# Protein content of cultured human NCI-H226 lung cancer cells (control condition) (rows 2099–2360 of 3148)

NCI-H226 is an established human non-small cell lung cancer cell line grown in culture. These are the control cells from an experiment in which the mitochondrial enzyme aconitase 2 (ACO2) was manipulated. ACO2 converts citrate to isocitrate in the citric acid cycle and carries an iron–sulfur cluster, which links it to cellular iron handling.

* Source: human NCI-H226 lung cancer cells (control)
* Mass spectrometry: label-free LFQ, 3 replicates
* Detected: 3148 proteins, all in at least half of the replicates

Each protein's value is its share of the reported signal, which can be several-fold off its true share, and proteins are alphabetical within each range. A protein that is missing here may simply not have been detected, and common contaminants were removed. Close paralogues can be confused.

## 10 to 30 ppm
symbol	accession	protein name
AACS	Q86V21	Acetoacetyl-CoA synthetase
ABCC4	O15439	ATP-binding cassette sub-family C member 4
ACAA1	P09110	3-ketoacyl-CoA thiolase, peroxisomal
ACBD3	Q9H3P7	Golgi resident protein GCP60
ADD1	P35611	Alpha-adducin
AHCTF1	Q8WYP5	Protein ELYS
ALDH1B1	P30837	Aldehyde dehydrogenase X, mitochondrial
ALDH4A1	P30038	Delta-1-pyrroline-5-carboxylate dehydrogenase, mitochondrial
ALDH5A1	P51649	Succinate-semialdehyde dehydrogenase, mitochondrial
ALMS1	Q8TCU4	Centrosome-associated protein ALMS1
ANXA6	P08133	Annexin A6
ARFGAP2	Q8N6H7	ADP-ribosylation factor GTPase-activating protein 2
ARHGAP35	Q9NRY4	Rho GTPase-activating protein 35
ARHGEF1	Q92888	Rho guanine nucleotide exchange factor 1
ARHGEF10	O15013	Rho guanine nucleotide exchange factor 10
ARIH1	Q9Y4X5	E3 ubiquitin-protein ligase ARIH1
ARPC5L	Q9BPX5	Actin-related protein 2/3 complex subunit 5-like protein
ASNS	P08243	Asparagine synthetase [glutamine-hydrolyzing]
ATP13A3	Q9H7F0	Polyamine-transporting ATPase 13A3
ATP6AP1	Q15904	V-type proton ATPase subunit S1
BCAP29	Q9UHQ4	B-cell receptor-associated protein 29
BMS1	Q14692	Ribosome biogenesis protein BMS1 homolog
BZW2	Q9Y6E2	eIF5-mimic protein 1
C11orf54	Q9H0W9	Ester hydrolase C11orf54
C11orf98	E9PRG8	Uncharacterized protein C11orf98
C8orf33	Q9H7E9	UPF0488 protein C8orf33
CAMK2G	Q13555	Calcium/calmodulin-dependent protein kinase type II subunit gamma
CASP1	P29466	Caspase-1
CAT	P04040	Catalase
CBR3	O75828	Carbonyl reductase [NADPH] 3
CCAR1	Q8IX12	Cell division cycle and apoptosis regulator protein 1
CCDC86	Q9H6F5	Coiled-coil domain-containing protein 86
CDK5RAP3	Q96JB5	CDK5 regulatory subunit-associated protein 3
CERS2	Q96G23	Ceramide synthase 2
CISD1	Q9NZ45	CDGSH iron-sulfur domain-containing protein 1
CLASP1	Q7Z460	CLIP-associating protein 1
CLCC1	Q96S66	Chloride channel CLIC-like protein 1
CMAS	Q8NFW8	N-acylneuraminate cytidylyltransferase
CNOT2	Q9NZN8	CCR4-NOT transcription complex subunit 2
CNOT3	O75175	CCR4-NOT transcription complex subunit 3
COPG2	Q9UBF2	Coatomer subunit gamma-2
COX20	Q5RI15	Cytochrome c oxidase assembly protein COX20, mitochondrial
CSNK1A1	P48729	Casein kinase I isoform alpha
CSTF2	P33240	Cleavage stimulation factor subunit 2
CTBP1	Q13363	C-terminal-binding protein 1
CTSC	P53634	Dipeptidyl peptidase 1
CTSZ	Q9UBR2	Cathepsin Z
CTTNBP2NL	Q9P2B4	CTTNBP2 N-terminal-like protein
CUL4A	Q13619	Cullin-4A
CYP51A1	Q16850	Lanosterol 14-alpha demethylase
DBT	P11182	Lipoamide acyltransferase component of branched-chain alpha-keto acid dehydrogenase complex, mitochondrial
DCAF8	Q5TAQ9	DDB1- and CUL4-associated factor 8
DCTN3	O75935	Dynactin subunit 3
DDAH2	O95865	Putative hydrolase DDAH2
DDX56	Q9NY93	Probable ATP-dependent RNA helicase DDX56
DECR1	Q16698	2,4-dienoyl-CoA reductase [(3E)-enoyl-CoA-producing], mitochondrial
DERL1	Q9BUN8	Derlin-1
DHRS7	Q9Y394	Dehydrogenase/reductase SDR family member 7
DNAAF5	Q86Y56	Dynein axonemal assembly factor 5
DNAJB12	Q9NXW2	DnaJ homolog subfamily B member 12
DOCK5	Q9H7D0	Dedicator of cytokinesis protein 5
DPY19L1	Q2PZI1	Protein C-mannosyl-transferase DPY19L1
DSG2	Q14126	Desmoglein-2
EFL1	Q7Z2Z2	Elongation factor-like GTPase 1
EFNB1	P98172	Ephrin-B1
EIF2B1	Q14232	Translation initiation factor eIF2B subunit alpha
EIF2B3	Q9NR50	Translation initiation factor eIF2B subunit gamma
EMC2	Q15006	ER membrane protein complex subunit 2
EML2	O95834	Echinoderm microtubule-associated protein-like 2
ENAH	Q8N8S7	Protein enabled homolog
ENOPH1	Q9UHY7	Enolase-phosphatase E1
EPG5	Q9HCE0	Ectopic P granules protein 5 homolog
EPS15L1	Q9UBC2	Epidermal growth factor receptor substrate 15-like 1
ERAP2	Q6P179	Endoplasmic reticulum aminopeptidase 2
ERC1	Q8IUD2	ELKS/Rab6-interacting/CAST family member 1
FADS1	O60427	Acyl-CoA (8-3)-desaturase
FAM107B	Q9H098	Protein FAM107B
FAM114A1	Q8IWE2	Protein NOXP20
FAM98A	Q8NCA5	Protein FAM98A
FBXO22	Q8NEZ5	F-box only protein 22
FIP1L1	Q6UN15	Pre-mRNA 3'-end-processing factor FIP1
FKBP8	Q14318	Peptidyl-prolyl cis-trans isomerase FKBP8
FMR1	Q06787	Fragile X messenger ribonucleoprotein 1
FPGS	Q05932	Folylpolyglutamate synthase, mitochondrial
FXR2	P51116	RNA-binding protein FXR2
GFM2	Q969S9	Ribosome-releasing factor 2, mitochondrial
GGA2	Q9UJY4	ADP-ribosylation factor-binding protein GGA2
GGCT	O75223	Gamma-glutamylcyclotransferase
GLYR1	Q49A26	Cytokine-like nuclear factor N-PAC
GNAI1	P63096	Guanine nucleotide-binding protein G(i) subunit alpha-1
GOLGA2	Q08379	Golgin subfamily A member 2
GOLT1B	Q9Y3E0	Vesicle transport protein GOT1B
GPC1	P35052	Glypican-1
GPC6	Q9Y625	Glypican-6
GPD2	P43304	Glycerol-3-phosphate dehydrogenase, mitochondrial
H1-0	P07305	Histone H1.0
HDAC1	Q13547	Histone deacetylase 1
HDGFL2	Q7Z4V5	Hepatoma-derived growth factor-related protein 2
HK2	P52789	Hexokinase-2
HNRNPLL	Q8WVV9	Heterogeneous nuclear ribonucleoprotein L-like
HTATSF1	O43719	17S U2 SnRNP complex component HTATSF1
IGBP1	P78318	Immunoglobulin-binding protein 1
IRF3	Q14653	Interferon regulatory factor 3
IRF9	Q00978	Interferon regulatory factor 9
IRGQ	Q8WZA9	Immunity-related GTPase family Q protein
ISG15	P05161	Ubiquitin-like protein ISG15
ITGA6	P23229	Integrin alpha-6
ITPK1	Q13572	Inositol-tetrakisphosphate 1-kinase
IVD	P26440	Isovaleryl-CoA dehydrogenase, mitochondrial
JUP	P14923	Junction plakoglobin
KCMF1	Q9P0J7	E3 ubiquitin-protein ligase KCMF1
LAMTOR2	Q9Y2Q5	Ragulator complex protein LAMTOR2
LGMN	Q99538	Legumain
LIFR	P42702	Leukemia inhibitory factor receptor
LIMS1	P48059	LIM and senescent cell antigen-like-containing domain protein 1
LMAN2L	Q9H0V9	VIP36-like protein
LRBA	P50851	Lipopolysaccharide-responsive and beige-like anchor protein
LRP1	Q07954	Prolow-density lipoprotein receptor-related protein 1
LRRCC1	Q9C099	Leucine-rich repeat and coiled-coil domain-containing protein 1
LSM1	O15116	U6 snRNA-associated Sm-like protein LSm1
LSM14A	Q8ND56	Protein LSM14 homolog A
LUC7L3	O95232	Luc7-like protein 3
MAK16	Q9BXY0	Protein MAK16 homolog
MAP1S	Q66K74	Microtubule-associated protein 1S
MAP2K4	P45985	Dual specificity mitogen-activated protein kinase kinase 4
MBNL2	Q5VZF2	Muscleblind-like protein 2
MEAK7	Q6P9B6	MTOR-associated protein MEAK7
MGAT1	P26572	Alpha-1,3-mannosyl-glycoprotein 2-beta-N-acetylglucosaminyltransferase
MGAT2	Q10469	Alpha-1,6-mannosyl-glycoprotein 2-beta-N-acetylglucosaminyltransferase
MICAL2	O94851	[F-actin]-monooxygenase MICAL2
MISP	Q8IVT2	Mitotic interactor and substrate of PLK1
MPST	P25325	3-mercaptopyruvate sulfurtransferase
MPZL1	O95297	Myelin protein zero-like protein 1
MRPL11	Q9Y3B7	Large ribosomal subunit protein uL11m
MRPL17	Q9NRX2	Large ribosomal subunit protein bL17m
MRPS17	Q9Y2R5	Small ribosomal subunit protein uS17m
MRPS18A	Q9NVS2	Large ribosomal subunit protein mL66
MRPS7	Q9Y2R9	Small ribosomal subunit protein uS7m
NAGK	Q9UJ70	N-acetyl-D-glucosamine kinase
NAPG	Q99747	Gamma-soluble NSF attachment protein
NCAPH	Q15003	Condensin complex subunit 2
NCBP1	Q09161	Nuclear cap-binding protein subunit 1
NDRG3	Q9UGV2	Protein NDRG3
NDUFA13	Q9P0J0	NADH dehydrogenase [ubiquinone] 1 alpha subcomplex subunit 13
NDUFB6	O95139	NADH dehydrogenase [ubiquinone] 1 beta subcomplex subunit 6
NDUFB8	O95169	NADH dehydrogenase [ubiquinone] 1 beta subcomplex subunit 8, mitochondrial
NDUFS2	O75306	NADH dehydrogenase [ubiquinone] iron-sulfur protein 2, mitochondrial
NDUFS6	O75380	NADH dehydrogenase [ubiquinone] iron-sulfur protein 6, mitochondrial
NECAP2	Q9NVZ3	Adaptin ear-binding coat-associated protein 2
NNT	Q13423	NAD(P) transhydrogenase, mitochondrial
NOL6	Q9H6R4	Nucleolar protein 6
NOP16	Q9Y3C1	Nucleolar protein 16
NOSIP	Q9Y314	Nitric oxide synthase-interacting protein
NUP133	Q8WUM0	Nuclear pore complex protein Nup133
NUP37	Q8NFH4	Nucleoporin Nup37
OBSCN	Q5VST9	Obscurin
OLR1	P78380	Oxidized low-density lipoprotein receptor 1
OTUD4	Q01804	OTU domain-containing protein 4
OTUD6B	Q8N6M0	Deubiquitinase OTUD6B
PALS2	Q9NZW5	Protein PALS2
PARD6B	Q9BYG5	Partitioning defective 6 homolog beta
PARP4	Q9UKK3	Protein mono-ADP-ribosyltransferase PARP4
PDCD10	Q9BUL8	Programmed cell death protein 10
PDP1	Q9P0J1	[Pyruvate dehydrogenase [acetyl-transferring]]-phosphatase 1, mitochondrial
PDZK1IP1	Q13113	PDZK1-interacting protein 1
PEX14	O75381	Peroxisomal membrane protein PEX14
PGP	A6NDG6	Glycerol-3-phosphate phosphatase
PHLDB1	Q86UU1	Pleckstrin homology-like domain family B member 1
PIGS	Q96S52	GPI-anchor transamidase component PIGS
PIP4K2C	Q8TBX8	Phosphatidylinositol 5-phosphate 4-kinase type-2 gamma
PLBD2	Q8NHP8	Putative phospholipase B-like 2
PLCB3	Q01970	1-phosphatidylinositol 4,5-bisphosphate phosphodiesterase beta-3
PLSCR1	O15162	Phospholipid scramblase 1
POLR1C	O15160	DNA-directed RNA polymerases I and III subunit RPAC1
POLR2C	P19387	DNA-directed RNA polymerase II subunit RPB3
POLR2E	P19388	DNA-directed RNA polymerases I, II, and III subunit RPABC1
POLR2H	P52434	DNA-directed RNA polymerases I, II, and III subunit RPABC3
PON2	Q15165	Serum paraoxonase/arylesterase 2
PPM1B	O75688	Protein phosphatase 1B
PRKACA	P17612	cAMP-dependent protein kinase catalytic subunit alpha
PRMT3	O60678	Protein arginine N-methyltransferase 3
PRNP	P04156	Major prion protein
PRP4K	Q13523	Serine/threonine-protein kinase PRP4 homolog
PSMF1	Q92530	Proteasome inhibitor PI31 subunit
PSTPIP2	Q9H939	Proline-serine-threonine phosphatase-interacting protein 2
PTER	Q96BW5	N-acetyltaurine hydrolase
PTGES2	Q9H7Z7	Prostaglandin E synthase 2
PTGFRN	Q9P2B2	Prostaglandin F2 receptor negative regulator
PTK7	Q13308	Inactive tyrosine-protein kinase 7
PUM3	Q15397	Pumilio homolog 3
PWP1	Q13610	Periodic tryptophan protein 1 homolog
PYCR2	Q96C36	Pyrroline-5-carboxylate reductase 2
QSOX1	O00391	Sulfhydryl oxidase 1
RAB13	P51153	Ras-related protein Rab-13
RAB5A	P20339	Ras-related protein Rab-5A
RACGAP1	Q9H0H5	Rac GTPase-activating protein 1
RFC2	P35250	Replication factor C subunit 2
RFLNA	Q6ZTI6	Refilin-A
RPE	Q96AT9	Ribulose-phosphate 3-epimerase
RRP9	O43818	U3 small nucleolar RNA-interacting protein 2
SCD5	Q86SK9	Stearoyl-CoA desaturase 5
SCYL1	Q96KG9	N-terminal kinase-like protein
SDF2	Q99470	Stromal cell-derived factor 2
SEPTIN8	Q92599	Septin-8
SF3B6	Q9Y3B4	Splicing factor 3B subunit 6
SIL1	Q9H173	Nucleotide exchange factor SIL1
SLC1A3	P43003	Excitatory amino acid transporter 1
SLC25A10	Q9UBX3	Mitochondrial dicarboxylate carrier
SLC25A4	P12235	ADP/ATP translocase 1
SLC35E1	Q96K37	Solute carrier family 35 member E1
SLC39A8	Q9C0K1	Metal cation symporter ZIP8
SMAP	O00193	Small acidic protein
SMCHD1	A6NHR9	Structural maintenance of chromosomes flexible hinge domain-containing protein 1
SNTB2	Q13425	Beta-2-syntrophin
SPATS2	Q86XZ4	Spermatogenesis-associated serine-rich protein 2
SPECC1	Q5M775	Cytospin-B
SRC	P12931	Proto-oncogene tyrosine-protein kinase Src
SRRM1	Q8IYB3	Serine/arginine repetitive matrix protein 1
SRSF5	Q13243	Serine/arginine-rich splicing factor 5
STK24	Q9Y6E0	Serine/threonine-protein kinase 24
SYNJ2BP	P57105	Synaptojanin-2-binding protein
SYPL1	Q16563	Synaptophysin-like protein 1
SZRD1	Q7Z422	SUZ RNA-binding domain-containing
TBCD	Q9BTW9	Tubulin-specific chaperone D
TBRG4	Q969Z0	FAST kinase domain-containing protein 4
TIMM13	Q9Y5L4	Mitochondrial import inner membrane translocase subunit Tim13
TIMP3	P35625	Metalloproteinase inhibitor 3
TINAGL1	Q9GZM7	Tubulointerstitial nephritis antigen-like
TM9SF1	O15321	Transmembrane 9 superfamily member 1
TMED4	Q7Z7H5	Transmembrane emp24 domain-containing protein 4
TMEM205	Q6UW68	Transmembrane protein 205
TMEM245	Q9H330	Transmembrane protein 245
TMX2	Q9Y320	Thioredoxin-related transmembrane protein 2
TNFRSF10B	O14763	Tumor necrosis factor receptor superfamily member 10B
TOLLIP	Q9H0E2	Toll-interacting protein
TOMM22	Q9NS69	Mitochondrial import receptor subunit TOM22 homolog
TRIM21	P19474	E3 ubiquitin-protein ligase TRIM21
TRIM26	Q12899	Tripartite motif-containing protein 26
TRIR	Q9BQ61	Telomerase RNA component interacting RNase
TST	Q16762	Thiosulfate sulfurtransferase
TUBG1/TUBG2	P23258	Tubulin gamma-1 chain
UBA3	Q8TBC4	NEDD8-activating enzyme E1 catalytic subunit
UBA5	Q9GZZ9	Ubiquitin-like modifier-activating enzyme 5
UBE2G2	P60604	Ubiquitin-conjugating enzyme E2 G2
UBL5	Q9BZL1	Ubiquitin-like protein 5
UBTF	P17480	Nucleolar transcription factor 1
UBXN6	Q9BZV1	UBX domain-containing protein 6
UCHL5	Q9Y5K5	Ubiquitin carboxyl-terminal hydrolase isozyme L5
USP47	Q96K76	Ubiquitin carboxyl-terminal hydrolase 47
USP8	P40818	Ubiquitin carboxyl-terminal hydrolase 8
UTP15	Q8TED0	U3 small nucleolar RNA-associated protein 15 homolog
UTP4	Q969X6	U3 small nucleolar RNA-associated protein 4 homolog
VAMP8	Q9BV40	Vesicle-associated membrane protein 8
VAV2	P52735	Guanine nucleotide exchange factor VAV2
VPS4A	Q9UN37	Vacuolar protein sorting-associated protein 4A
WDR3	Q9UNX4	WD repeat-containing protein 3
WDR82	Q6UXN9	WD repeat-containing protein 82
YES1/FYN	P07947	Tyrosine-protein kinase Yes
ZC3H14	Q6PJT7	Zinc finger CCCH domain-containing protein 14
ZC3H7B	Q9UGR2	Zinc finger CCCH domain-containing protein 7B
ZNF207	O43670	BUB3-interacting and GLEBS motif-containing protein ZNF207
ZNF622	Q969S3	Cytoplasmic 60S subunit biogenesis factor ZNF622